NAE1 – Uncharacterized protein in Cavia porcellus

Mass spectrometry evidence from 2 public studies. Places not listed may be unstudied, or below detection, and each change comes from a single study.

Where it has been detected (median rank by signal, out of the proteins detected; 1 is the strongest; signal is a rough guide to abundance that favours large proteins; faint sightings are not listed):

- retina: #3000 of 6600 (1 study)
- choroid: #3100 of 6700 (1 study)
- sclera: #3100 of 6100 (1 study)

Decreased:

- left ventricle free wall of guinea pig hearts | aortic constriction plus isoproterenol heart failure vs sham control | 1.4-fold (n=4)